KHDRBS1 (KH RNA binding domain containing, signal transduction associated 1) in Equus caballus [F6UGI4]

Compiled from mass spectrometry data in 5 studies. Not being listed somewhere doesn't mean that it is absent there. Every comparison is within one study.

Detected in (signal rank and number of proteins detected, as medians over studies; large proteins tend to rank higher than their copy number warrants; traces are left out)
- endometrium — rank 340 of 2000 (1 study)
- articular cartilage — rank 1100 of 3000 (1 study)
- myofibroblasts — rank 1100 of 3200 (1 study)
- superficial digital flexor tendon — rank 1700 of 4600 (1 study)
- common digital extensor tendon — rank 1500 of 3800 (1 study)
- deep digital flexor tendon — rank 1800 of 3900 (1 study)
- left ventricle — rank 1900 of 4500 (1 study)
- right atrium — rank 2000 of 4800 (1 study)
- left atrium — rank 2000 of 4500 (1 study)
- right ventricle — rank 2300 of 4600 (1 study)